**purF (Amidophosphoribosyltransferase), Clostridioides difficile**

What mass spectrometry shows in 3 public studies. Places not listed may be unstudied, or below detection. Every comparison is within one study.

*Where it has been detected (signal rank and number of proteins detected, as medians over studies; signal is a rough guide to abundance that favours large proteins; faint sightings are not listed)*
cultured cells (Clostridioides difficile with Agathobacter rectalis): rank 230 of 1700 (1 study)
spores: rank 400 of 1100 (1 study)
cultured cells: rank 590 of 1500 (2 studies, 130 to 1000)

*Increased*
co-culture with Agathobacter rectalis vs mono-culture [Clostridioides difficile 630 grown anaerobically in mGAM medium]: 7.6-fold (n=4)